# SOD2 Superoxide dismutase in Gallus gallus

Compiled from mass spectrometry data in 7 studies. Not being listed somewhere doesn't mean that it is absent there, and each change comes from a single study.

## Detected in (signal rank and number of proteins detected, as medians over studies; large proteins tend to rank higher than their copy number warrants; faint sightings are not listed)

- liver	#290 of 5300 (1 study)
- bursa of Fabricius (Gallus gallus with Reticuloendotheliosis virus)	#810 of 5600 (1 study)
- DT40 cells	#930 of 5100 (2 studies, 660 to 1200)
- brain	#1100 of 6300 (1 study)
- chondrogenic micromass culture	#2100 of 5900 (1 study)

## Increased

- day 15 vs day 1 of chondrogenic culture — chondrogenic micromass cultures from chicken embryonic limb bud chondroprogenitor cells — 3x (n=3)
- day 6 vs day 1 of chondrogenic culture — chondrogenic micromass cultures from chicken embryonic limb bud chondroprogenitor cells — 2.5x (n=3)

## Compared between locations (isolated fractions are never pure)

- migrasomes (trypsin) vs cell body — Gallus gallus embryo cells — 2x higher (n=2)